MYO18A, Myosin XVIIIA in Felis catus [A0ABI8AK07]

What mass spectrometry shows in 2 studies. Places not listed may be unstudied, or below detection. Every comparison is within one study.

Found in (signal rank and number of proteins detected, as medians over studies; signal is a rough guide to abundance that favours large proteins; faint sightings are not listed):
  skeletal muscle  no. 900 of 2100 (1 study)
  renal cortex  no. 1300 of 2600 (1 study)
  renal medulla  no. 1400 of 2400 (1 study)